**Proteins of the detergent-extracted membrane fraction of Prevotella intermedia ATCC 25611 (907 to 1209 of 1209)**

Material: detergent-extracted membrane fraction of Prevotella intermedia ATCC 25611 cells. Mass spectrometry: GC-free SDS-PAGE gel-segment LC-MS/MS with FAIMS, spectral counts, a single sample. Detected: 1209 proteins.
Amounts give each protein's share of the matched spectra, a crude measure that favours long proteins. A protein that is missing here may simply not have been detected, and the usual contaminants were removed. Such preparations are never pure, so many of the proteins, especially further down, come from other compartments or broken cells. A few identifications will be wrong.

907. CTM62_01850, Zinc ribbon domain-containing protein  110 ppm
908. PIOMA14_I_1344, Uncharacterized protein  110 ppm
909. ftsZ, Cell division protein FtsZ  110 ppm
910. CLI71_11835, ATP-dependent Clp protease ATP-binding subunit  110 ppm
911. CUC04_04365, PorT family protein  110 ppm
912. CLI71_03825, BACON domain-containing protein  110 ppm
913. CTM50_07800, Hemin-binding protein  110 ppm
914. CUC04_06825, DUF5024 domain-containing protein  110 ppm
915. CTM53_07945, DUF4837 domain-containing protein  110 ppm
916. CTM58_06645, DUF4359 domain-containing protein  110 ppm
917. PIOMA14_II_0144, Septum formation initiator  110 ppm
918. CTI16_04535, Pyruvate, phosphate dikinase  110 ppm
919. CTI16_02335, Outer membrane protein beta-barrel domain-containing protein  110 ppm
920. D2S45_09445, P-type Ca(2+) transporter  110 ppm
921. CTI18_01680, RNA polymerase sigma-70 factor  110 ppm
922. CTM62_11085, Peptidase  110 ppm
923. rpsI, Small ribosomal subunit protein uS9  110 ppm
924. PIOMA14_I_1576, Outer membrane protein beta-barrel domain-containing protein  110 ppm
925. CLI71_07920, phosphoglycolate phosphatase  110 ppm
926. CTI18_03750, Trk system potassium uptake protein TrkA  110 ppm
927. murD, UDP-N-acetylmuramoylalanine--D-glutamate ligase  110 ppm
928. CTM53_07075, Leucine-rich repeat domain-containing protein  110 ppm
929. CTI16_10985, Uncharacterized protein  110 ppm
930. CTM46_06215, Hemolysin  110 ppm
931. PI172_2221, HutD family protein  110 ppm
932. CLI71_09515, SusC/RagA family protein  110 ppm
933. speA, Biosynthetic arginine decarboxylase  110 ppm
934. CTI18_07170, Acyl-[acyl-carrier-protein]--UDP-N-acetylglucosamine O-acyltransferase  110 ppm
935. CLI71_07985, Uncharacterized protein  110 ppm
936. PIOMA14_I_0515, Glycosyl hydrolase-like 10 domain-containing protein  110 ppm
937. CTM50_06960, 2-C-methyl-D-erythritol 4-phosphate cytidylyltransferase  110 ppm
938. CLI71_08120, FAA hydrolase family protein  110 ppm
939. CLI71_03285, Glycine zipper family protein  110 ppm
940. CUC04_09965, GLPGLI family protein  110 ppm
941. CTM46_01860, dITP/XTP pyrophosphatase  110 ppm
942. CTI16_05785, Patatin  110 ppm
943. mrdA, Penicillin-binding protein 2  97 ppm
944. thrS, Threonine--tRNA ligase  97 ppm
945. D2S45_11190, Glycosyltransferase  97 ppm
946. CLI71_10840, HlyD family secretion protein  97 ppm
947. CLI71_08950, Dipeptidyl-peptidase  97 ppm
948. CTI16_01670, Peptidase  97 ppm
949. CUC04_10320, Por secretion system protein  97 ppm
950. CTM62_01745, Glutamine--tRNA ligase  97 ppm
951. CUC04_01365, Chitobiase  97 ppm
952. CUC04_05875, PorT family protein  97 ppm
953. rlmH, Ribosomal RNA large subunit methyltransferase H  97 ppm
954. PIOMA14_I_1428, Phosphatidic acid phosphatase type 2/haloperoxidase domain-containing protein  97 ppm
955. PIOMA14_I_0041, DUF5119 domain-containing protein  97 ppm
956. D2S45_00785, Insulinase family protein  97 ppm
957. CTI18_01830, Uncharacterized protein  97 ppm
958. D2S45_06650, DUF3943 domain-containing protein  97 ppm
959. D2S45_02600, Acyltransferase  97 ppm
960. CTM58_09990, Uncharacterized protein  97 ppm
961. CLI71_01260, Bona fide RidA/YjgF/TdcF/RutC subgroup  97 ppm
962. CTM59_03285, site-specific DNA-methyltransferase (adenine-specific)  97 ppm
963. CTI18_05490, DUF4834 domain-containing protein  97 ppm
964. recA, Protein RecA  97 ppm
965. CTI16_08245, 2-oxoacid:ferredoxin oxidoreductase subunit beta  97 ppm
966. D2S45_02410, UDP-N-acetylmuramate--L-alanine ligase  97 ppm
967. CTM62_10865, DUF4386 domain-containing protein  97 ppm
968. rpsD, Small ribosomal subunit protein uS4  97 ppm
969. PI172_1725, Beta-lactamase class C  97 ppm
970. CUC04_09640, DUF4491 domain-containing protein  97 ppm
971. CLI71_09990, Mechanosensitive ion channel protein MscS  97 ppm
972. fhs, Formate--tetrahydrofolate ligase  97 ppm
973. CTM50_03070, Isoprenyl synthetase  97 ppm
974. CTI18_12270, HlyC/CorC family transporter  97 ppm
975. tgt, Queuine tRNA-ribosyltransferase  97 ppm
976. purA, Adenylosuccinate synthetase  97 ppm
977. fabF, 3-oxoacyl-[acyl-carrier-protein] synthase 2  97 ppm
978. CTM46_06740, Aspartokinase  97 ppm
979. CLI71_07675, GntR family transcriptional regulator  97 ppm
980. CTM50_03830, S9 family peptidase  97 ppm
981. CLI71_11205, site-specific DNA-methyltransferase (adenine-specific)  97 ppm
982. CUC04_01375, 4-alpha-glucanotransferase  97 ppm
983. aroC, Chorismate synthase  97 ppm
984. CTI16_01055, ATPase  97 ppm
985. coaD, Phosphopantetheine adenylyltransferase  97 ppm
986. CTI18_09895, Polyketide cyclase  97 ppm
987. CTM62_01760, Phytase esterase  97 ppm
988. CUB97_02450, Uncharacterized protein  97 ppm
989. PIOMA14_I_0197, Putative dipeptidyl-peptidase III  97 ppm
990. CUB97_08175, DUF4954 domain-containing protein  97 ppm
991. CTM59_10345, DUF481 domain-containing protein  97 ppm
992. CTI18_02690, Peptidyl-prolyl cis-trans isomerase  97 ppm
993. CUB97_09250, Lipoprotein  97 ppm
994. CTI16_10765, DHH family phosphoesterase  97 ppm
995. CTM50_11340, Fis family transcriptional regulator  97 ppm
996. PIOMA14_II_0451, Regulatory protein SusR/TPR domain protein  97 ppm
997. CUC04_02270, Acetyl-CoA carboxylase biotin carboxyl carrier protein subunit  97 ppm
998. rfbC, dTDP-4-dehydrorhamnose 3,5-epimerase  81 ppm
999. lpxK, Tetraacyldisaccharide 4'-kinase  81 ppm
1000. argS, Arginine--tRNA ligase  81 ppm
1001. CTM46_09845, DNA mismatch repair protein  81 ppm
1002. A0A2A6EGC2, Cell filamentation protein Fic  81 ppm
1003. CTI16_00920, Glycosyl transferase, group 2 family protein  81 ppm
1004. CTM59_04680, DJ-1 family protein  81 ppm
1005. PI172_0538, Glycogen debranching enzyme  81 ppm
1006. CTM53_11060, TetR family transcriptional regulator  81 ppm
1007. CTM59_00865, Acyl-[acyl-carrier-protein] thioesterase  81 ppm
1008. CTM59_05485, Acyltransferase  81 ppm
1009. CTM50_02890, NADH-quinone oxidoreductase subunit I  81 ppm
1010. CLI71_04605, Uracil phosphoribosyltransferase  81 ppm
1011. CTI16_08645, DUF2461 domain-containing protein  81 ppm
1012. CTM50_04410, Band 7 protein  81 ppm
1013. galE, UDP-glucose 4-epimerase  81 ppm
1014. PIOMA14_I_0775, NAD-utilizing dehydrogenase  81 ppm
1015. CUB97_02165, Cof-type HAD-IIB family hydrolase  81 ppm
1016. PI172_1636, Lipid A export ATP-binding/permease protein MsbA  81 ppm
1017. CTI16_09500, DUF3408 domain-containing protein  81 ppm
1018. CTI16_11995, Uncharacterized protein  81 ppm
1019. CTM59_01125, Hemin-binding protein  81 ppm
1020. CTM53_04005, SusC/RagA family protein  81 ppm
1021. CTM50_07605, Leucine rich repeat protein  81 ppm
1022. atpG, ATP synthase gamma chain  81 ppm
1023. glmM, Phosphoglucosamine mutase  81 ppm
1024. CUB97_04095, Lipoprotein  81 ppm
1025. CLI71_01475, Kinase  81 ppm
1026. CTM59_02970, Uncharacterized protein  81 ppm
1027. infB, Translation initiation factor IF-2  81 ppm
1028. nth, Endonuclease III  81 ppm
1029. CUB97_05370, Octaprenyl-diphosphate synthase  81 ppm
1030. PI172_1114, Dihydrofolate synthase/folylpolyglutamate synthase  81 ppm
1031. CTM46_08630, Mechanosensitive ion channel protein  81 ppm
1032. PIOMA14_I_1277, Putative lipid A biosynthesis acyltransferase  81 ppm
1033. A0A0T7ANK7, Putative tRNA/rRNA methyltransferase (SpoU)  81 ppm
1034. CTM46_02620, RNA polymerase subunit sigma-70  81 ppm
1035. D2S45_02885, WG repeat-containing protein  81 ppm
1036. D2S45_00135, Tetratricopeptide repeat protein  81 ppm
1037. murA, UDP-N-acetylglucosamine 1-carboxyvinyltransferase  81 ppm
1038. PIOMA14_I_0772, ABC transporter permease protein  81 ppm
1039. mreB, Cell shape-determining protein MreB  81 ppm
1040. D2S45_06675, TonB-dependent receptor  81 ppm
1041. CTM59_02355, histidine kinase  81 ppm
1042. CTM50_05350, Lipocalin-like domain-containing protein  81 ppm
1043. CLI71_09730, DUF4468 domain-containing protein  81 ppm
1044. CTI18_06420, 3-deoxy-8-phosphooctulonate synthase  81 ppm
1045. rlpA, Probable endolytic peptidoglycan transglycosylase RlpA  81 ppm
1046. CTM58_08105, RNA methyltransferase  81 ppm
1047. CTI16_10235, Penicillin-binding protein  81 ppm
1048. CTI16_10070, NADP-dependent malic enzyme  81 ppm
1049. CLI71_05940, Large ribosomal subunit protein uL10  81 ppm
1050. PI172_0882, ATPase  81 ppm
1051. CTM46_07625, Uncharacterized protein  81 ppm
1052. PI172_1059, DnaJ-class molecular chaperone CbpA  81 ppm
1053. D2S45_05375, ATP-binding protein  81 ppm
1054. maf, dTTP/UTP pyrophosphatase  81 ppm
1055. CTM62_06585, NUDIX domain-containing protein  81 ppm
1056. CLI71_01325, Transcriptional regulator  65 ppm
1057. atpA, ATP synthase subunit alpha  65 ppm
1058. CTI18_07625, AAA family ATPase  65 ppm
1059. CUC04_02955, 23S rRNA (Uracil(1939)-C(5))-methyltransferase RlmD  65 ppm
1060. hpt, Hypoxanthine phosphoribosyltransferase  65 ppm
1061. rplA, Large ribosomal subunit protein uL1  65 ppm
1062. CTM59_05455, ABC transporter ATP-binding protein  65 ppm
1063. CTM62_05155, Uncharacterized protein  65 ppm
1064. rimP, Ribosome maturation factor RimP  65 ppm
1065. CTM46_11315, RNA polymerase sigma factor  65 ppm
1066. CTM58_09375, Haloacid dehalogenase  65 ppm
1067. feoB, Ferrous iron transport protein B  65 ppm
1068. CTM50_09530, Transcriptional regulator  65 ppm
1069. CTI16_06155, PqqD family protein  65 ppm
1070. CLI71_10780, ATP-dependent RNA helicase  65 ppm
1071. CUB97_02185, MATE family efflux transporter  65 ppm
1072. PI172_1193, UvrABC system protein A  65 ppm
1073. rpsB, Small ribosomal subunit protein uS2  65 ppm
1074. metK, S-adenosylmethionine synthase  65 ppm
1075. gmk, Guanylate kinase  65 ppm
1076. CTM50_05260, 4Fe-4S ferredoxin  65 ppm
1077. CUB97_03595, Secretion protein  65 ppm
1078. CUB97_09905, Diguanylate cyclase  65 ppm
1079. PI172_0925, Phosphoserine phosphatase  65 ppm
1080. CTI16_06340, Dihydroorotate dehydrogenase electron transfer subunit  65 ppm
1081. CTM50_05080, Glycosyl transferase family 2  65 ppm
1082. CTI16_10395, Uncharacterized protein  65 ppm
1083. CLI71_05550, Short-chain dehydrogenase  65 ppm
1084. CTI18_06635, Secretion protein  65 ppm
1085. murB, UDP-N-acetylenolpyruvoylglucosamine reductase  65 ppm
1086. CTM50_05555, Tetratricopeptide repeat protein  65 ppm
1087. CTM62_08690, Hydrolase  65 ppm
1088. tsaB, tRNA (Adenosine(37)-N6)-threonylcarbamoyltransferase complex dimerization subunit type 1 TsaB  65 ppm
1089. CTI18_00910, Transporter  65 ppm
1090. CTI18_08880, Transcriptional regulator  65 ppm
1091. xerD, Tyrosine recombinase XerC  65 ppm
1092. CTM59_02855, DUF1566 domain-containing protein  65 ppm
1093. CTM62_07685, Lipocalin-like domain-containing protein  65 ppm
1094. CLI71_08350, Biopolymer transporter ExbD  65 ppm
1095. CTM46_07935, Trypsin  65 ppm
1096. CTM59_07605, Dipeptidyl carboxypeptidase  65 ppm
1097. purN, Phosphoribosylglycinamide formyltransferase  65 ppm
1098. CTI18_02840, TonB-dependent receptor  65 ppm
1099. CUB97_08915, Outer membrane protein beta-barrel domain-containing protein  65 ppm
1100. CTI16_02170, UPF0102 protein CTI16_02170  65 ppm
1101. CTM58_04470, Amidase  65 ppm
1102. CTM53_09060, Uncharacterized protein  65 ppm
1103. CTI16_01010, Decaprenyl-phosphate phosphoribosyltransferase  65 ppm
1104. PI172_2384, 3-deoxy-D-manno-octulosonate 8-phosphate phosphatase  65 ppm
1105. CTI18_02080, DUF2147 domain-containing protein  65 ppm
1106. CTI18_11975, Leucine-rich repeat domain-containing protein  65 ppm
1107. CTM50_00035, Uncharacterized protein  65 ppm
1108. CTM46_07815, Glutaredoxin-related protein  65 ppm
1109. CTM46_05010, Type-2 restriction enzyme  65 ppm
1110. CTM62_08605, Peptidase M48 family protein  65 ppm
1111. PIOMA14_I_0332, Acetyltransferase  65 ppm
1112. CTI16_01140, Flagellar protein FliS  65 ppm
1113. CUC04_07785, Phospholipase  65 ppm
1114. PIOMA14_I_1471, Leucine rich repeat protein  65 ppm
1115. PIOMA14_I_1817, Lipid-A-disaccharide synthase  65 ppm
1116. PI172_2002, Methyltransferase  65 ppm
1117. CTM58_11960, Peptidase M64  65 ppm
1118. D2S45_07895, T9SS C-terminal target domain-containing protein  65 ppm
1119. rpsE, Small ribosomal subunit protein uS5  65 ppm
1120. CTM50_08745, Inositolphosphotransferase Aur1/Ipt1 domain-containing protein  49 ppm
1121. CTM46_08140, Uncharacterized protein  49 ppm
1122. CTM62_08610, Uncharacterized protein  49 ppm
1123. CTI16_11370, site-specific DNA-methyltransferase (adenine-specific)  49 ppm
1124. CTM46_00245, Uncharacterized protein  49 ppm
1125. D2S45_05455, Putative auto-transporter adhesin head GIN domain-containing protein  49 ppm
1126. CTM58_02935, DegT/DnrJ/EryC1/StrS aminotransferase family protein  49 ppm
1127. CLI71_12070, Multidrug-efflux transporter  49 ppm
1128. CLI71_03535, Sodium:proton exchanger  49 ppm
1129. CTM62_00060, ATP synthase F1 complex delta/epsilon subunit N-terminal domain-containing protein  49 ppm
1130. CTM59_01645, Uncharacterized protein  49 ppm
1131. nrfH, Cytochrome c-type protein  49 ppm
1132. PI172_1212, UbiE/COQ5 methyltransferase  49 ppm
1133. D2S45_01605, Outer membrane protein beta-barrel domain-containing protein  49 ppm
1134. CTM53_02525, Alpha-2-macroglobulin  49 ppm
1135. CTM50_09770, Bacteriophage abortive infection AbiH  49 ppm
1136. CUB97_06050, DUF4435 domain-containing protein  49 ppm
1137. CTM58_05090, PH domain-containing protein  49 ppm
1138. CTM50_06850, Sigma-70 family RNA polymerase sigma factor  49 ppm
1139. CUB97_09245, TerB family tellurite resistance protein  49 ppm
1140. CTM46_00835, Phospholipase  49 ppm
1141. PI172_2124, Uncharacterized protein  49 ppm
1142. PIOMA14_II_0358, Putative PhoU family protein  49 ppm
1143. CUB97_06730, TonB-dependent receptor  49 ppm
1144. CUB97_06810, Outer membrane protein SusF N-terminal domain-containing protein  49 ppm
1145. CTI18_06445, Biopolymer transporter ExbD  49 ppm
1146. CTI18_03145, Collagenase-like protease  49 ppm
1147. murI, Glutamate racemase  49 ppm
1148. rplM, Large ribosomal subunit protein uL13  49 ppm
1149. CTM58_09515, SIR2 family protein  49 ppm
1150. sufD, Fe-S cluster assembly protein SufD  49 ppm
1151. PI172_0615, GAF-domain signal transduction protein  49 ppm
1152. CTM50_00030, Acyltransferase  49 ppm
1153. CTM58_02950, Glycosyl transferase  49 ppm
1154. CLI71_11495, Tetratricopeptide repeat protein  49 ppm
1155. engB, Probable GTP-binding protein EngB  49 ppm
1156. CLI71_02580, DNA-directed RNA polymerase subunit omega  49 ppm
1157. PI172_0493, 2-C-methyl-D-erythritol 4-phosphate cytidylyltransferase  49 ppm
1158. lptB, LPS export ABC transporter ATP-binding protein  49 ppm
1159. D2S45_03680, Bacteriocin  49 ppm
1160. CLI71_08640, HIT family protein  49 ppm
1161. rpsJ, Small ribosomal subunit protein uS10  49 ppm
1162. PI172_2150, Fido domain-containing protein  49 ppm
1163. hutI, Imidazolonepropionase  49 ppm
1164. CTM58_02750, Uncharacterized protein  49 ppm
1165. dnaX, DNA polymerase III subunit gamma/tau  49 ppm
1166. buk, Probable butyrate kinase  49 ppm
1167. rpsO, Small ribosomal subunit protein uS15  49 ppm
1168. CTM50_06000, tRNA preQ1(34) S-adenosylmethionine ribosyltransferase-isomerase QueA  49 ppm
1169. pyk, Pyruvate kinase  49 ppm
1170. CTM50_08925, AAA family ATPase  49 ppm
1171. cysS, Cysteine--tRNA ligase  49 ppm
1172. CLI71_05730, TonB-dependent receptor  49 ppm
1173. CTI16_02495, Fumarate hydratase class I  49 ppm
1174. rplE, Large ribosomal subunit protein uL5  49 ppm
1175. ffh, Signal recognition particle protein  49 ppm
1176. gcvT, Aminomethyltransferase  49 ppm
1177. fcl, GDP-L-fucose synthase  49 ppm
1178. CLI71_10920, Dihydroorotate dehydrogenase electron transfer subunit  49 ppm
1179. PI172_2398, ABC-type multidrug transport system, permease component  49 ppm
1180. CTM46_03550, Secretion protein  49 ppm
1181. PI172_0263, 4-hydroxy-tetrahydrodipicolinate reductase  49 ppm
1182. PI172_0981, Endonuclease YhcR N-terminal domain-containing protein  49 ppm
1183. ribH, 6,7-dimethyl-8-ribityllumazine synthase  49 ppm
1184. CTM58_02070, DUF4924 domain-containing protein  49 ppm
1185. CTM59_06665, GntR family transcriptional regulator  49 ppm
1186. CTM59_03965, FMN-binding protein  49 ppm
1187. CUB97_05680, AraC family transcriptional regulator  49 ppm
1188. CUC04_06015, Transcriptional regulator  49 ppm
1189. CUC04_02660, N-(5'-phosphoribosyl)anthranilate isomerase  49 ppm
1190. CUC04_01695, Uncharacterized protein  49 ppm
1191. kdsB, 3-deoxy-manno-octulosonate cytidylyltransferase  49 ppm
1192. PIOMA14_II_0643, Probable TonB protein  49 ppm
1193. PIOMA14_I_0094, TPR domain protein  49 ppm
1194. CTM46_01060, TonB-dependent receptor  49 ppm
1195. CTM62_02470, Tetratricopeptide repeat protein  49 ppm
1196. panD, Aspartate 1-decarboxylase  49 ppm
1197. CTM59_03200, ATPase P  49 ppm
1198. CUB97_00645, Nucleotidyltransferase family protein  49 ppm
1199. CUB97_04195, Cytokinin riboside 5'-monophosphate phosphoribohydrolase  49 ppm
1200. CTM50_05070, Glycosyl transferase family 2  49 ppm
1201. CTM46_05380, Capsular biosynthesis protein  49 ppm
1202. CTM46_01205, Isoprenyl transferase  49 ppm
1203. CTM62_01755, RNA polymerase subunit sigma  49 ppm
1204. A0A2A6EGQ9, Nucleic acid-binding protein  49 ppm
1205. PIOMA14_I_1649, Glycosyltransferase family 1  49 ppm
1206. trmB, tRNA (guanine-N(7)-)-methyltransferase  49 ppm
1207. CTM50_08400, Phosphoesterase  49 ppm
1208. CUB97_08850, Excinuclease ABC subunit B  49 ppm
1209. CTM53_04965, Uncharacterized protein  49 ppm